**Mucin-1 (Muc1) in Mus musculus [Q02496]**

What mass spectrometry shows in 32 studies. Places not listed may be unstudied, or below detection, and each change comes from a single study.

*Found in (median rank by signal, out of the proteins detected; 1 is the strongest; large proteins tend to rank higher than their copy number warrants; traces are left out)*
* pancreatic cancer cells | rank 720 of 7100 (1 study)
* bronchoalveolar lavage fluid | rank 560 of 1900 (2 studies, 260 to 860)
* pancreas | rank 1600 of 7400 (2 studies, 1200 to 2000)
* gastric epithelial cells | rank 1400 of 4400 (1 study)
* stomach | rank 2200 of 7700 (3 studies, 1800 to 2900)
* lung | rank 2200 of 6800 (10 studies, middle half 1600 to 3100)
* pancreatic epithelial cells | rank 2000 of 5400 (1 study)
* pancreatic cancer organoids | rank 2100 of 5100 (1 study)
* kidney tubules | rank 2500 of 6600 (1 study)
* alveolar type 2 cells | rank 2300 of 3700 (1 study)
* kidney | rank 4400 of 7300 (4 studies, 3100 to 6300)

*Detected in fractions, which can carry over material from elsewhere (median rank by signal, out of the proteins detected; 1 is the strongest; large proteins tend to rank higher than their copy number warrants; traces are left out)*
* bronchoalveolar lavage fluid, extracellular vesicles | rank 54 of 280 (2 studies, 27 to 80)
* lung, nuclear extract | rank 1300 of 7400 (1 study)
* kidney, nuclear extract | rank 2100 of 7200 (1 study)

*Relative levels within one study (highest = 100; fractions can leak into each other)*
* lung 100, stomach 71, kidney 17

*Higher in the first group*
* mTOR inhibitor (5 days) vs normal E4.5 — single pre-implantation mouse embryos — quantified only in 5 d mTORi (n=4)
* wild-type C. rodentium-attached cells (6 dpi) vs uninfected — EpCAM+ colonic epithelial cells sorted from distal colon of C57BL/6 mice — 3.1× (n=3)
* CRM12 C. rodentium-attached cells (6 dpi) vs uninfected — EpCAM+ colonic epithelial cells sorted from distal colon of C57BL/6 mice — 2.4× (n=3)
* wild-type Citrobacter rodentium infection vs uninfected — intestinal epithelial cells isolated from the colon of mice — 2.7× (n=2)
* sepsis-associated acute kidney injury vs sepsis without kidney injury, both 24 h after LPS — kidney of adult male C57BL/6 mice — 1.6× (n=6)
* liver-specific Uox knockout vs control — kidney of mice with hepatocyte-specific Uox deletion and control mice — 2.1× (n=6)

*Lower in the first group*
* corneal abrasion (18 h) vs basal, in Pax6+/- mutant mice — tears of adult female mice — 1.6× (n=5)

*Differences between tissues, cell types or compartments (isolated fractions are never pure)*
* kidney vs liver, ZT4 — Mus musculus nuclear extract — quantified only in Kidney ZT4 (n=3)
* kidney vs liver, ZT7 — Mus musculus nuclear extract — quantified only in Kidney ZT7 (n=3)
* kidney vs liver, ZT10 — Mus musculus nuclear extract — quantified only in Kidney ZT10 (n=3)
* lung vs liver, ZT7 — Mus musculus nuclear extract — quantified only in Lung ZT7 (n=3)
* lung vs liver, ZT10 — Mus musculus nuclear extract — quantified only in Lung ZT10 (n=3)